## Bos taurus ATP5F1B (ATP synthase F(1) complex catalytic subunit beta, mitochondrial) [P00829]

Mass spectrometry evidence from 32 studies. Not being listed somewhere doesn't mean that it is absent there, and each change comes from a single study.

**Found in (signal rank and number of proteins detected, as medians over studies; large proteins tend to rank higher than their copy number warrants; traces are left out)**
* kidney — #2 of 5200 (1 study)
* embryo — #7 of 1700 (1 study)
* 4-6 cell embryo — #10 of 1600 (1 study)
* myoblasts — #22 of 4800 (1 study)
* 8-12 cell embryo — #13 of 1600 (1 study)
* arcuate nucleus — #24 of 4300 (1 study)
* blastocyst — #22 of 2200 (2 studies, 11 to 32)
* cerebral cortex — #19 of 1200 (1 study)
* sperm — #24 of 1700 (3 studies, 23 to 30)
* corpus luteum — #24 of 1700 (1 study)
* anterior pituitary — #36 of 3800 (1 study)
* granulosa cells — #43 of 4100 (1 study)
* cumulus cells — #52 of 2100 (1 study)
* rumen epithelium — #62 of 3000 (1 study)
* testis — #77 of 4400 (1 study)
* MDBK cells — #68 of 3100 (1 study)
* MDBK cells (Bos taurus with Caprine alphaherpesvirus 1) — #69 of 3100 (1 study)
* endometrial epithelial cells — #59 of 1700 (1 study)
* oocytes — #42 of 700 (2 studies, 40 to 44)
* submandibular gland — #100 of 3100 (1 study)
* longissimus thoracis muscle — #46 of 600 (1 study)
* skeletal muscle — #72 of 580 (2 studies, 64 to 81)
* milk somatic cells — #120 of 1500 (1 study)
* liver — #170 of 720 (1 study)
* rumen wall — #220 of 560 (1 study)

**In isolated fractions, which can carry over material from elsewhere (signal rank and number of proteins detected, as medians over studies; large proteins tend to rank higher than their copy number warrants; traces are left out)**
* heart, mitochondria — #2 of 3500 (1 study)
* retinal rod outer segment discs, membranes — #7 of 380 (1 study)
* endometrium, decellularized extracellular matrix — #39 of 1900 (1 study)
* oviduct, decellularized extracellular matrix — #46 of 2500 (1 study)
* rod outer segments, membranes — #57 of 2900 (1 study)
* liver, membranes — #41 of 1000 (1 study)
* ovarian medulla, decellularized extracellular matrix — #64 of 2200 (1 study)
* ovarian cortex, decellularized extracellular matrix — #63 of 1900 (1 study)
* bone, guanidine HCl extract — #76 of 620 (1 study)